## TEF1, Elongation factor 1-alpha in Triticum aestivum

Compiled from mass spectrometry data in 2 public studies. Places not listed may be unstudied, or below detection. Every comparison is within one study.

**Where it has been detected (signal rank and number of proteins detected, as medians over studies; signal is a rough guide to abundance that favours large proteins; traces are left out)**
- sourdough bread (microbial community with Triticum aestivum) — no. 35 of 1800 (1 study)
- leaf — no. 61 of 4100 (1 study)
- yeast bread (Triticum aestivum with Saccharomyces cerevisiae) — no. 65 of 1400 (1 study)

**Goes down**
- drought (20% PEG-6000, 8 days) vs control, in leaves of hydroponically grown wheat seedlings (cultivar Leningradskaya 6): 1.4× (n=3)